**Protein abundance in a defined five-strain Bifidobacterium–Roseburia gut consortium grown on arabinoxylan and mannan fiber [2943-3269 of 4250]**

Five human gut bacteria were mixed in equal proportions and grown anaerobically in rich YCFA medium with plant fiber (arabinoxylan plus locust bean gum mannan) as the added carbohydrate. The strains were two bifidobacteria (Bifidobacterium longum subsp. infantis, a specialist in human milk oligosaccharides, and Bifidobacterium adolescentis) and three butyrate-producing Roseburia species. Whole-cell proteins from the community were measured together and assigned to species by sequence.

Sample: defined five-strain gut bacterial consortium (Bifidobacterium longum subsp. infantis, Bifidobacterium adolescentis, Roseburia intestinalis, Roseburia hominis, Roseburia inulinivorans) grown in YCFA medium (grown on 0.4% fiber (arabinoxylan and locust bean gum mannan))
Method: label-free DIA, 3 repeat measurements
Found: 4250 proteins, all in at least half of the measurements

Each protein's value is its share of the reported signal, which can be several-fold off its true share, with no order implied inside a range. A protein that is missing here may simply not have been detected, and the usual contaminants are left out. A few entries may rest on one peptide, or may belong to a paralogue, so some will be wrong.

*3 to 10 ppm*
abn2 (Extracellular endo-alpha-(1->5)-L-arabinanase 2) from Roseburia intestinalis; acs (Acetyl-coenzyme A synthetase) from Roseburia intestinalis; agaA_2 (Alpha-galactosidase) from Roseburia intestinalis; agaSK_2 (alpha-galactosidase) from Roseburia intestinalis; aglA (Probable alpha-1,4-glucosidase) from Bifidobacterium adolescentis; aprB (Adenylylsulfate reductase subunit beta) from Roseburia intestinalis; arcB (Ornithine carbamoyltransferase) from Bifidobacterium longum; argD (Acetylornithine aminotransferase) from Bifidobacterium adolescentis; arlS (histidine kinase) from Roseburia intestinalis; askB (aspartate kinase) from Bifidobacterium adolescentis; aspC (Aminotransferase) from Bifidobacterium adolescentis; axeA1_1 (Acetylxylan esterase) from Roseburia intestinalis; BAD_0158 (Myo-inositol-1-phosphate synthase) from Bifidobacterium adolescentis.
BAD_0196 (Aminotransferase) from Bifidobacterium adolescentis; BAD_0381 (Sensor-like histidine kinase SenX3) from Bifidobacterium adolescentis; BAD_0506 (Probable solute-binding protein for glutamate_aspartate ABC transporter system) from Bifidobacterium adolescentis; BAD_1137 (Possible NifR3-like protein) from Bifidobacterium adolescentis; BAD_1502 (Rhamnan synthesis protein F) from Bifidobacterium adolescentis; BAD_1506 (Nucleoside-diphosphate-sugar epimerases-like) from Bifidobacterium adolescentis; BAD_1509 (Glucose-1-phosphate thymidylyltransferase) from Bifidobacterium adolescentis; BAD_1541 (HAD family hydrolase) from Bifidobacterium adolescentis; bglX (Exo-alpha-(1->6)-L-arabinopyranosidase) from Bifidobacterium adolescentis; bioB (Biotin synthase) from Roseburia intestinalis; bipA (Large ribosomal subunit assembly factor BipA) from Bifidobacterium longum; Blon_0003 (Beta sliding clamp) from Bifidobacterium longum; Blon_0065 (DUF3073 domain-containing protein) from Bifidobacterium longum.
Blon_0070 (Alpha-1,4 glucan phosphorylase) from Bifidobacterium longum; Blon_0188 (Putative glucose-6-phosphate 1-epimerase) from Bifidobacterium longum; Blon_0318 (Phospholipid/glycerol acyltransferase) from Bifidobacterium longum; Blon_0356 (Aminopeptidase) from Bifidobacterium longum; Blon_0399 (Acetolactate synthase) from Bifidobacterium longum; Blon_0412 (dITP/XTP pyrophosphatase) from Bifidobacterium longum; Blon_0580 (ABC transporter related) from Bifidobacterium longum; Blon_0591 (Neprilysin) from Bifidobacterium longum; Blon_0612 (Anaerobic ribonucleoside-triphosphate reductase) from Bifidobacterium longum; Blon_0681 (Adenylosuccinate lyase) from Bifidobacterium longum; Blon_0758 (Glutaredoxin-like protein) from Bifidobacterium longum; Blon_0819 (67 kDa myosin-cross-reactive antigen family protein) from Bifidobacterium longum; Blon_0882 (N-acetylglucosamine-6-phosphate deacetylase) from Bifidobacterium longum.
Blon_0897 (Aldose 1-epimerase) from Bifidobacterium longum; Blon_1052 (IMP dehydrogenase family protein) from Bifidobacterium longum; Blon_1232 (Colicin transporter) from Bifidobacterium longum; Blon_1591 (Cysteine desulfurase) from Bifidobacterium longum; Blon_1603 (Uncharacterized protein) from Bifidobacterium longum; Blon_1720 (ABC transporter related) from Bifidobacterium longum; Blon_1721 (NLPA lipoprotein) from Bifidobacterium longum; Blon_1760 (Transcriptional regulator, CarD family) from Bifidobacterium longum; Blon_1856 (Two component transcriptional regulator, LuxR family) from Bifidobacterium longum; Blon_2054 (UPF0210 protein Blon_2054/BLIJ_2131) from Bifidobacterium longum; Blon_2077 (Thioredoxin) from Bifidobacterium longum; Blon_2137 (ABC3 transporter permease C-terminal domain-containing protein) from Bifidobacterium longum; Blon_2285 (Propionyl-CoA carboxylase) from Bifidobacterium longum.
Blon_2344 (Extracellular solute-binding protein, family 1) from Bifidobacterium longum; Blon_2458 (Extracellular solute-binding protein, family 1) from Bifidobacterium longum; Blon_2492 (ParB-like partition protein) from Bifidobacterium longum; C0FQZ3 (Uncharacterized protein) from Roseburia inulinivorans; C0FSX2 (type I site-specific deoxyribonuclease) from Roseburia inulinivorans; C0FT64 (Uracil-DNA glycosylase) from Roseburia inulinivorans; C0FYX8 (Stage 0 sporulation protein A homolog) from Roseburia inulinivorans; C7GG96 (Efflux ABC transporter, permease protein) from Roseburia intestinalis; carA (Carbamoyl phosphate synthase small chain) from Bifidobacterium adolescentis; cbiA (Cobyrinate a,c-diamide synthase) from Roseburia intestinalis; cgkA (Bacterial group 2 Ig-like protein) from Roseburia intestinalis; clpC1 (Probable ATP-dependent Clp protease ATP-binding subunit) from Bifidobacterium adolescentis; cph2_8 (Stage 0 sporulation protein A homolog) from Roseburia intestinalis.
csm6 (CRISPR-associated protein Csm6) from Roseburia intestinalis; dapA (4-hydroxy-tetrahydrodipicolinate synthase) from Bifidobacterium longum; dppD (Dipeptide transport ATP-binding protein) from Bifidobacterium adolescentis; era (GTPase Era) from Bifidobacterium longum; fdtB (DegT/DnrJ/EryC1/StrS aminotransferase family protein) from Roseburia intestinalis; fhs (formate--tetrahydrofolate ligase) from Bifidobacterium adolescentis; fliU_3 (Flagellar biosynthetic protein FliU) from Roseburia intestinalis; fucO (Possible lactaldehyde reductase) from Bifidobacterium adolescentis; galK (Galactokinase) from Bifidobacterium adolescentis; glgC (Glucose-1-phosphate adenylyltransferase) from Bifidobacterium longum; glmM (Phosphoglucosamine mutase) from Bifidobacterium longum; glmU (Bifunctional protein GlmU) from Bifidobacterium adolescentis; gltC_1 (HTH-type transcriptional regulator GltC) from Roseburia intestinalis.
gluA (ABC-type polar-amino-acid transporter) from Bifidobacterium adolescentis; gluP (Rhomboid protease GluP) from Roseburia intestinalis; gmr_2 (Cyclic di-GMP phosphodiesterase Gmr) from Roseburia intestinalis; grpE (Protein GrpE) from Bifidobacterium longum; hemN_1 (Heme chaperone HemW) from Roseburia intestinalis; hisD (Histidinol dehydrogenase) from Bifidobacterium longum; hisG (ATP phosphoribosyltransferase) from Bifidobacterium adolescentis; hsdR (Helicase C-terminal domain protein) from Roseburia intestinalis; htrA_2 (Serine protease Do-like HtrA) from Roseburia intestinalis; lacM (beta-galactosidase) from Roseburia intestinalis; ligA (DNA ligase) from Bifidobacterium adolescentis; lytB_2 (Amidase enhancer) from Roseburia intestinalis; malG_2 (ABC transporter, permease protein) from Roseburia intestinalis.
mcp4_5 (Methyl-accepting chemotaxis protein 4) from Roseburia intestinalis; mnmE (tRNA modification GTPase MnmE) from Roseburia hominis; msbA_1 (ABC transporter, ATP-binding protein) from Roseburia intestinalis; murD (UDP-N-acetylmuramoylalanine--D-glutamate ligase) from Bifidobacterium longum; nadE (Glutamine-dependent NAD(+) synthetase) from Bifidobacterium longum; nanE (Putative N-acetylmannosamine-6-phosphate 2-epimerase) from Bifidobacterium longum; nudG (8-oxo-dGTP diphosphatase) from Roseburia intestinalis; nylB (6-aminohexanoate-dimer hydrolase) from Roseburia intestinalis; obg (GTPase Obg) from Bifidobacterium longum; pepC2 (Aminopeptidase) from Bifidobacterium adolescentis; pflA (Pyruvate formate-lyase-activating enzyme) from Bifidobacterium adolescentis; pgmB (Beta-phosphoglucomutase) from Roseburia intestinalis; proC (Pyrroline-5-carboxylate reductase) from Bifidobacterium longum.
prs (Ribose-phosphate pyrophosphokinase) from Bifidobacterium longum; purT (Formate-dependent phosphoribosylglycinamide formyltransferase) from Bifidobacterium longum; radA (DNA repair protein RadA) from Roseburia hominis; recF_4 (DNA replication and repair protein RecF) from Roseburia intestinalis; recJ (Single-stranded-DNA-specific exonuclease RecJ) from Roseburia intestinalis; rhaS_3 (HTH-type transcriptional activator RhaS) from Roseburia intestinalis; rho (Transcription termination factor Rho) from Bifidobacterium longum; RHOM_00745 (CMP-N-acetylneuraminic acid synthetase NeuA2) from Roseburia hominis; RHOM_00780 (Glycosyl transferase family 2) from Roseburia hominis; RHOM_00785 (N-acylneuraminate-9-phosphate synthase) from Roseburia hominis; RHOM_00835 (D,D-heptose 1,7-bisphosphate phosphatase) from Roseburia hominis; RHOM_00880 (Uncharacterized protein) from Roseburia hominis; RHOM_00990 (Type 1 dockerin) from Roseburia hominis.
RHOM_01205 (D-mannonate oxidoreductase) from Roseburia hominis; RHOM_01790 (AraC family transcriptional regulator) from Roseburia hominis; RHOM_01825 (AAA family ATPase) from Roseburia hominis; RHOM_02410 (Glycerol-3-phosphate responsive antiterminator, GlpP) from Roseburia hominis; RHOM_02505 (Putative lipid kinase) from Roseburia hominis; RHOM_02600 (Carboxyl-terminal protease) from Roseburia hominis; RHOM_02635 (UPF0735 ACT domain-containing protein RHOM_02635) from Roseburia hominis; RHOM_03035 (Uncharacterized protein) from Roseburia hominis; RHOM_03130 (DUF1653 domain-containing protein) from Roseburia hominis; RHOM_03135 (Methyltransferase domain-containing protein) from Roseburia hominis; RHOM_03140 (Adenylate cyclase) from Roseburia hominis; RHOM_03230 (ABC transporter ATP-binding protein/permease) from Roseburia hominis; RHOM_03320 (Glycosyltransferase 36) from Roseburia hominis.
RHOM_03350 (Two-component system, PleD related family, response regulator) from Roseburia hominis; RHOM_03435 (Cellobiose-specific PTS system IIA component) from Roseburia hominis; RHOM_03545 (Stage 0 sporulation protein A homolog) from Roseburia hominis; RHOM_03640 (ABC transporter-like protein) from Roseburia hominis; RHOM_03800 (HIT domain-containing protein) from Roseburia hominis; RHOM_03845 (DUF4367 domain-containing protein) from Roseburia hominis; RHOM_04465 (Acetolactate synthase small subunit) from Roseburia hominis; RHOM_04515 (PP-loop domain protein) from Roseburia hominis; RHOM_04690 (Subtilin biosynthesis sensor protein SpaK) from Roseburia hominis; RHOM_04705 (Methyl-accepting chemotaxis sensory transducer) from Roseburia hominis; RHOM_04730 (Alcohol acetyltransferase) from Roseburia hominis; RHOM_04770 (Mannosyl-glycoprotein endo-beta-N-acetylglucosaminidase) from Roseburia hominis; RHOM_04915 (Cytidylate kinase) from Roseburia hominis.
RHOM_05280 (Phosphoribosylformimino-5-aminoimidazole carboxamide ribotide isomerase) from Roseburia hominis; RHOM_05450 (Cysteine sulfinate desulfinase/cysteine desulfurase and related enzyme) from Roseburia hominis; RHOM_05465 (Threonylcarbamoyladenosine tRNA methylthiotransferase MtaB) from Roseburia hominis; RHOM_05530 (Amino acid adenylation domain-containing protein) from Roseburia hominis; RHOM_05765 (Stage 0 sporulation protein A homolog) from Roseburia hominis; RHOM_05780 (ABC transporter (Permease)) from Roseburia hominis; RHOM_05815 (Transcriptional regulator, AraC family protein) from Roseburia hominis; RHOM_05935 (Small GTP-binding protein) from Roseburia hominis; RHOM_05960 (RNA methylase NOL1/NOP2/sun family protein) from Roseburia hominis; RHOM_06010 (LacI family transcriptional regulator) from Roseburia hominis; RHOM_06390 (Uncharacterized protein) from Roseburia hominis; RHOM_06705 (Lactate utilization protein B/C) from Roseburia hominis; RHOM_06710 (ATP-binding cassette subfamily B protein) from Roseburia hominis.
RHOM_06835 (Ferrous iron transport protein B) from Roseburia hominis; RHOM_06970 (Flagellar hook-length control protein FliK) from Roseburia hominis; RHOM_07055 (Flagellar biosynthesis protein FlhG) from Roseburia hominis; RHOM_07225 (ABC transporter ATP-binding protein) from Roseburia hominis; RHOM_07480 (Cellobiose phosphorylase) from Roseburia hominis; RHOM_07565 (bis(5'-nucleosyl)-tetraphosphatase (symmetrical)) from Roseburia hominis; RHOM_07860 (ABC transporter) from Roseburia hominis; RHOM_07990 (Stage 0 sporulation protein A homolog) from Roseburia hominis; RHOM_08125 (Cof-like hydrolase) from Roseburia hominis; RHOM_08200 (Gluconate 5-dehydrogenase) from Roseburia hominis; RHOM_08275 (Peptidase, U32 family protein) from Roseburia hominis; RHOM_08390 (NAD(FAD)-utilizing dehydrogenase) from Roseburia hominis; RHOM_08485 (Exopolyphosphatase-related protein) from Roseburia hominis.
RHOM_08505 (YlxR domain-containing protein) from Roseburia hominis; RHOM_08585 (ATPase) from Roseburia hominis; RHOM_09125 (Phosphoglycerate mutase) from Roseburia hominis; RHOM_09340 (DUF2974 domain-containing protein) from Roseburia hominis; RHOM_09450 (Endoribonuclease L-PSP) from Roseburia hominis; RHOM_09680 (Transcriptional regulator) from Roseburia hominis; RHOM_09685 (CdaR family transcriptional regulator) from Roseburia hominis; RHOM_09990 (non-specific serine/threonine protein kinase) from Roseburia hominis; RHOM_10050 (Aspartate carbamoyltransferase regulatory subunit) from Roseburia hominis; RHOM_10095 (site-specific DNA-methyltransferase (adenine-specific)) from Roseburia hominis; RHOM_10175 (Cd(2+)-exporting ATPase) from Roseburia hominis; RHOM_10185 (Nitrogen fixation protein NifU-like protein) from Roseburia hominis; RHOM_10640 (Uncharacterized protein) from Roseburia hominis.
RHOM_11005 (EAL domain-containing protein) from Roseburia hominis; RHOM_11025 (NAD(+) diphosphatase) from Roseburia hominis; RHOM_11150 (Methyl-accepting chemotaxis protein) from Roseburia hominis; RHOM_11225 (Methionine synthase) from Roseburia hominis; RHOM_11270 (Uncharacterized protein) from Roseburia hominis; RHOM_11430 (SGNH hydrolase-type esterase domain-containing protein) from Roseburia hominis; RHOM_11435 (Acetyl esterase) from Roseburia hominis; RHOM_11580 (ABC-2 type transport system ATP-binding protein) from Roseburia hominis; RHOM_11585 (Regulatory protein GntR, HTH) from Roseburia hominis; RHOM_11645 (Coproporphyrinogen III oxidase) from Roseburia hominis; RHOM_11690 (Spore protein YkvP/CgeB glycosyl transferase-like domain-containing protein) from Roseburia hominis; RHOM_11760 (peptidylprolyl isomerase) from Roseburia hominis; RHOM_11770 (DUF1934 domain-containing protein) from Roseburia hominis.
RHOM_11950 (Glycosyl transferase family 2) from Roseburia hominis; RHOM_12245 (Glycosyltransferase (Cell wall biogenesis) Cps9G) from Roseburia hominis; RHOM_12725 (pre-crRNA processing endonuclease) from Roseburia hominis; RHOM_12870 (SHSP domain-containing protein) from Roseburia hominis; RHOM_13055 (L-dopachrome isomerase) from Roseburia hominis; RHOM_13115 (Veg protein) from Roseburia hominis; RHOM_13125 (1-acyl-sn-glycerol-3-phosphate acyltransferase) from Roseburia hominis; RHOM_13195 (Phosphotransferase system, HPr-related protein) from Roseburia hominis; RHOM_13260 (Uncharacterized protein) from Roseburia hominis; RHOM_13265 (HNH endonuclease) from Roseburia hominis; RHOM_14095 (MCP signaling domain-containing protein) from Roseburia hominis; RHOM_14270 (ABC transporter domain-containing protein) from Roseburia hominis; RHOM_14495 (KOW domain-containing protein) from Roseburia hominis.
RHOM_15300 (Penicillinase repressor) from Roseburia hominis; RHOM_15510 (Addiction module antitoxin) from Roseburia hominis; RHOM_15850 (Uncharacterized protein) from Roseburia hominis; RHOM_15905 (Stage 0 sporulation protein A homolog) from Roseburia hominis; RHOM_15940 (Metallophosphoesterase) from Roseburia hominis; RHOM_16000 (PTS system, fructose-specific, IIABC component) from Roseburia hominis; RHOM_16195 (Radical SAM domain-containing protein) from Roseburia hominis; RHOM_16710 (DUF327 family protein) from Roseburia hominis; RHOM_16780 (Beta-glucosidase) from Roseburia hominis; RHOM_16850 (DUF3881 family protein) from Roseburia hominis; RHOM_16915 (Stage III sporulation protein J) from Roseburia hominis; ribH (6,7-dimethyl-8-ribityllumazine synthase) from Bifidobacterium longum; RIL182_00010 (HTH-type transcriptional regulator) from Roseburia intestinalis.
RIL182_00121 (Uncharacterized protein) from Roseburia intestinalis; RIL182_00161 (Global regulator protein family) from Roseburia intestinalis; RIL182_00235 (Mannosyl-glycoprotein endo-beta-N-acetylglucosaminidase) from Roseburia intestinalis; RIL182_00288 (Uncharacterized protein) from Roseburia intestinalis; RIL182_00324 (Radical SAM domain protein) from Roseburia intestinalis; RIL182_00363 (Uncharacterized protein) from Roseburia intestinalis; RIL182_00372 (Uncharacterized protein) from Roseburia intestinalis; RIL182_00396 (Putative Se/S carrier protein-like domain-containing protein) from Roseburia intestinalis; RIL182_00447 (DNA-binding helix-turn-helix protein) from Roseburia intestinalis; RIL182_00570 (YgjP-like metallopeptidase domain-containing protein) from Roseburia intestinalis; RIL182_00594 (Uncharacterized protein) from Roseburia intestinalis; RIL182_00599 (DUF697 domain-containing protein) from Roseburia intestinalis; RIL182_00680 (TIGR02678 family protein) from Roseburia intestinalis.
RIL182_00740 (Uncharacterized protein) from Roseburia intestinalis; RIL182_00823 (ABC transporter ATP-binding protein) from Roseburia intestinalis; RIL182_00875 (ABC transporter ATP-binding protein) from Roseburia intestinalis; RIL182_00896 (Uncharacterized protein) from Roseburia intestinalis; RIL182_00960 (Histidine triad domain protein) from Roseburia intestinalis; RIL182_00970 (Toxin-antitoxin system, antitoxin component, ribbon-helix-helix domain protein) from Roseburia intestinalis; RIL182_01041 (Peptidase C39-like domain-containing protein) from Roseburia intestinalis; RIL182_01045 (Aminotransferase class-III) from Roseburia intestinalis; RIL182_01149 (Signaling protein) from Roseburia intestinalis; RIL182_01206 (DUF4366 domain-containing protein) from Roseburia intestinalis; RIL182_01213 (Uncharacterized protein) from Roseburia intestinalis; RIL182_01228 (Phosphoglycerate mutase family protein) from Roseburia intestinalis; RIL182_01326 (Uncharacterized protein) from Roseburia intestinalis.
RIL182_01393 (RelA/SpoT domain-containing protein) from Roseburia intestinalis; RIL182_01399 (Zn-finger containing protein) from Roseburia intestinalis; RIL182_01452 (DNA binding domain, excisionase family) from Roseburia intestinalis; RIL182_01485 (Uncharacterized protein) from Roseburia intestinalis; RIL182_01538 (ATP-binding protein) from Roseburia intestinalis; RIL182_01636 (Uncharacterized protein) from Roseburia intestinalis; RIL182_01667 (DUF2194 domain-containing protein) from Roseburia intestinalis; RIL182_01672 (Undecaprenyl-phosphate mannosyltransferase) from Roseburia intestinalis; RIL182_01691 (Stage III sporulation protein AA) from Roseburia intestinalis; RIL182_01720 (DUF4422 domain-containing protein) from Roseburia intestinalis; RIL182_01769 (alpha-L-fucosidase) from Roseburia intestinalis; RIL182_01850 (AP endonuclease, family 2) from Roseburia intestinalis; RIL182_02001 (CopG family transcriptional regulator) from Roseburia intestinalis.
RIL182_02005 (HTH cro/C1-type domain-containing protein) from Roseburia intestinalis; RIL182_02026 (Transposase) from Roseburia intestinalis; RIL182_02103 (ABC transporter, ATP-binding protein) from Roseburia intestinalis; RIL182_02243 (Minor structural protein) from Roseburia intestinalis; RIL182_02269 (Uncharacterized protein) from Roseburia intestinalis; RIL182_02310 (HTH LytTR-type domain-containing protein) from Roseburia intestinalis; RIL182_02353 (FeoA domain protein) from Roseburia intestinalis; RIL182_02376 (Nitrous oxide-stimulated promoter) from Roseburia intestinalis; RIL182_02397 (Quinolinate sythetase A) from Roseburia intestinalis; RIL182_02826 (Schlafen AlbA-2 domain-containing protein) from Roseburia intestinalis; RIL182_02855 (Uncharacterized protein) from Roseburia intestinalis; RIL182_02859 (Acetyltransferase, GNAT family) from Roseburia intestinalis; RIL182_02862 (Efflux ABC transporter, permease protein) from Roseburia intestinalis.
RIL182_02918 (HTH cro/C1-type domain-containing protein) from Roseburia intestinalis; RIL182_02972 (Uncharacterized protein) from Roseburia intestinalis; RIL182_02973 (Transglutaminase-like domain-containing protein) from Roseburia intestinalis; RIL182_02983 (Uncharacterized protein) from Roseburia intestinalis; RIL182_03056 (DnaJ domain protein) from Roseburia intestinalis; RIL182_03138 (Beta-galactosidase BoGH2A) from Roseburia intestinalis; RIL182_03189 (RNA polymerase sigma factor, sigma-70 family) from Roseburia intestinalis; RIL182_03226 (Metallo-beta-lactamase domain-containing protein) from Roseburia intestinalis; RIL182_03239 (Glycosyltransferase RgtA/B/C/D-like domain-containing protein) from Roseburia intestinalis; RIL182_03496 (UPF0178 protein RIL182_03496) from Roseburia intestinalis; RIL182_03653 (Prophage phiRv2 integrase) from Roseburia intestinalis; RIL182_03684 (AAA-ATPase-like domain-containing protein) from Roseburia intestinalis; RIL182_03695 (Streptomycin biosynthesis protein StrF domain-containing protein) from Roseburia intestinalis.
RIL182_03707 (CDP-glycerol:poly(Glycerophosphate) glycerophosphotransferase) from Roseburia intestinalis; RIL182_03727 (6-hydroxymethylpterin diphosphokinase MptE-like domain-containing protein) from Roseburia intestinalis; RIL182_03954 (DUF4143 domain-containing protein) from Roseburia intestinalis; RIL182_04031 (Urea carboxylase-associated protein 1) from Roseburia intestinalis; RIL182_04052 (Uncharacterized protein) from Roseburia intestinalis; rlmN (Probable dual-specificity RNA methyltransferase RlmN) from Roseburia hominis; rnj (Ribonuclease J) from Bifidobacterium adolescentis; ROSEINA2194_01128 (ABC transporter, permease protein) from Roseburia inulinivorans; ROSEINA2194_01477 (RNA pseudouridylate synthase) from Roseburia inulinivorans; ROSEINA2194_01536 (Uncharacterized protein) from Roseburia inulinivorans; ROSEINA2194_02481 (Tetratricopeptide repeat protein) from Roseburia inulinivorans; ROSEINA2194_03232 (Membrane protein insertion efficiency factor) from Roseburia inulinivorans; rpsA (Small ribosomal subunit protein bS1) from Bifidobacterium adolescentis.
rsxD (Ion-translocating oxidoreductase complex subunit D) from Roseburia intestinalis; serA (D-3-phosphoglycerate dehydrogenase) from Bifidobacterium adolescentis; sigE (RNA polymerase sigma factor) from Roseburia intestinalis; sigV (RNA polymerase sigma factor SigV) from Roseburia intestinalis; slyA_1 (Transcriptional regulator SlyA) from Roseburia intestinalis; slyA_6 (Transcriptional regulator SlyA) from Roseburia intestinalis; smc_7 (Chromosome partition protein Smc) from Roseburia intestinalis; speA_2 (Arginine decarboxylase) from Roseburia intestinalis; spoIIQ (Peptidase, M23 family) from Roseburia intestinalis; ssuB_2 (ABC-type quaternary amine transporter) from Roseburia intestinalis; sucD (Succinate--CoA ligase) from Bifidobacterium longum; tadA (tRNA-specific adenosine deaminase) from Roseburia intestinalis; tcrY (histidine kinase) from Roseburia intestinalis.
tetM (Tetracycline resistance protein TetM from transposon TnFO1) from Roseburia intestinalis; tmcAL (tRNA(Met) cytidine acetate ligase) from Roseburia intestinalis; tmoT (Stage 0 sporulation protein A homolog) from Roseburia intestinalis; truA (tRNA pseudouridine synthase A) from Roseburia intestinalis; ugtP (Processive diacylglycerol beta-glucosyltransferase) from Roseburia intestinalis; uxuA_2 (Mannonate dehydratase) from Roseburia intestinalis; xylA_3 (non-reducing end alpha-L-arabinofuranosidase) from Roseburia intestinalis; xynD (Arabinoxylan arabinofuranohydrolase) from Roseburia intestinalis; yeeR (Inner membrane protein YeeR) from Roseburia intestinalis; yhaO (Metallophosphoesterase YhaO) from Roseburia intestinalis; yjcD (DNA 3'-5' helicase) from Roseburia intestinalis; ypdA_1 (ATPase/histidine kinase/DNA gyrase B/HSP90 domain protein) from Roseburia intestinalis; ytrA_1 (HTH-type transcriptional repressor YtrA) from Roseburia intestinalis.
yvdT (HTH-type transcriptional regulator YvdT) from Roseburia intestinalis; yxlF_1 (ABC transporter ATP-binding protein YxlF) from Roseburia intestinalis.